Title: Tc00.1047053506925.150, Protein phosphatase, putative in Trypanosoma cruzi

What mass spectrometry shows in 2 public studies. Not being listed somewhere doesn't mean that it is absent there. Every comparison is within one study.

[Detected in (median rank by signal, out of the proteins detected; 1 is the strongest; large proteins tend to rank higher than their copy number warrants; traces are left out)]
- cultured cells; rank 100 of 3200 (1 study)
- cultured cells (Trypanosoma cruzi with Rattus norvegicus); rank 260 of 3100 (1 study)
- amastigotes; rank 620 of 4700 (1 study)
- trypomastigotes; rank 560 of 3400 (1 study)
- epimastigotes; rank 900 of 7500 (1 study)

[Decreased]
- metacyclic trypomastigotes vs epimastigotes, in Trypanosoma cruzi Sylvio X10 metacyclic trypomastigotes purified from culture vs Trypanosoma cruzi Sylvio X10 epimastigotes from axenic culture: 1.8-fold (n=4)
- amastigotes vs epimastigotes, in Trypanosoma cruzi Sylvio X10 amastigotes purified from infected H9-C2 cardiomyocyte cultures vs Trypanosoma cruzi Sylvio X10 epimastigotes from axenic culture: 1.7-fold (n=4)
- cell-derived trypomastigotes vs epimastigotes, in Trypanosoma cruzi Sylvio X10 cell culture-derived trypomastigotes from infected H9-C2 cardiomyocyte cultures vs Trypanosoma cruzi Sylvio X10 epimastigotes from axenic culture: 1.8-fold (n=4)